# Staphylococcus aureus fabI Enoyl-[acyl-carrier-protein] reductase [NADPH] FabI

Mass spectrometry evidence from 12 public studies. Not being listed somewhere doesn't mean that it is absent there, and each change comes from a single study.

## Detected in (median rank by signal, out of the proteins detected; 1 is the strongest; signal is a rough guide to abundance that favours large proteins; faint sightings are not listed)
cultured cells: rank 170 of 1400 (12 studies, middle half 99 to 210)

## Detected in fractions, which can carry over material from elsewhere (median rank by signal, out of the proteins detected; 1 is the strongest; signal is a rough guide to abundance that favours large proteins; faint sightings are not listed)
cultured cells, cell surface: rank 120 of 750 (1 study)

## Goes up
Staphylococcus aureus NCTC 8325 cultures in stationary growth phase; 3.13 µM I16 vs DMSO, stationary phase: 1.6x (n=3)